# Sus scrofa NPY (Neuropeptide Y) [H2DHJ9]

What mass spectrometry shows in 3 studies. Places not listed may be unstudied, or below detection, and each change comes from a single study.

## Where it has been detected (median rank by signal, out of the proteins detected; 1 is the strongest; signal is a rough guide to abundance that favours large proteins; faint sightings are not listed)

• cerebrospinal fluid — rank 490 of 740 (1 study)
• cerebral cortex — rank 2900 of 4600 (1 study)
• pancreas — rank 3800 of 6900 (1 study)
• right atrium — rank 3400 of 5200 (1 study)